== Sus scrofa inorganic diphosphatase (PPA2) ==

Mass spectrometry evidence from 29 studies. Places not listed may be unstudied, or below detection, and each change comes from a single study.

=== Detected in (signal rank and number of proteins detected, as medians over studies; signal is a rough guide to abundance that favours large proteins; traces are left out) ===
- breast  #420 of 2200 (1 study)
- granulosa cells  #500 of 3100 (1 study)
- anterior pituitary cells  #730 of 6400 (1 study)
- jejunum  #620 of 3500 (1 study)
- heart left ventricle  #520 of 2400 (2 studies)
- liver  #690 of 3700 (2 studies, 590 to 780)
- ileum  #670 of 3300 (1 study)
- duodenum  #760 of 3500 (1 study)
- pancreatic ductal organoids  #1200 of 8300 (1 study)
- pancreas  #1200 of 6500 (2 studies)
- pituitary gland  #1200 of 6400 (1 study)
- endometrium  #1100 of 5100 (1 study)
- right ventricle  #1100 of 5000 (1 study)
- jejunum  #580 of 1300 (1 study)
- jejunum (Sus scrofa domesticus with Porcine epidemic diarrhea virus)  #590 of 1300 (1 study)
- kidney  #1100 of 3300 (1 study)
- fermented sausage (Sus scrofa with Lactococcus lactis)  #820 of 1900 (1 study)
- heart  #940 of 2400 (1 study)
- cecum  #1200 of 3500 (1 study)
- sperm  #860 of 1700 (1 study)
- cerebral cortex  #1500 of 4600 (1 study)
- sperm  #950 of 1800 (1 study)
- lung  #1600 of 4600 (1 study)
- right atrium  #1700 of 5200 (1 study)
- left atrium  #1700 of 5200 (1 study)
- longissimus dorsi muscle  #1800 of 5100 (1 study)
- left ventricle  #1900 of 5000 (1 study)
- skeletal muscle  #1500 of 3000 (1 study)
- airway leukocytes  #1400 of 2400 (1 study)
- stomach pylorus  #1600 of 3000 (1 study)
- caudate nucleus  #2200 of 5100 (1 study)
- peripheral blood mononuclear cells  #1700 of 2800 (1 study)
- lung  #2700 of 6100 (1 study)
- lung lower lobe  #2000 of 3200 (1 study)

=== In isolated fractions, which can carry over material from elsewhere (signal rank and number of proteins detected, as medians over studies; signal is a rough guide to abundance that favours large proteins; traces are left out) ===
- breast, decellularized extracellular matrix  #140 of 1300 (1 study)

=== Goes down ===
- 240 days vs 60 days of age, in backfat of Ningxiang barrow pigs: 1.6× (n=3)
- 360 days vs 60 days of age, in backfat of Ningxiang barrow pigs: 1.9× (n=3)
- 6 months vs 0 months old, large-body Lijiang pigs, in longissimus dorsi muscle of large-body Lijiang pigs: 1.8× (n=3)
- 6 months vs 0 months old, small-body Lijiang pigs, in longissimus dorsi muscle of small-body Lijiang pigs: 1.9× (n=3)
- Duchenne muscular dystrophy model (DMD exon 52 deletion) vs wild type, in skeletal muscle (tibialis cranialis) of 3.5-month-old pigs: 1.8× (n=3)

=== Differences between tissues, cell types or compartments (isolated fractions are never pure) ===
- jejunum vs proximal colon, in gastrointestinal mucus of adult pig: 1.4× higher (n=3)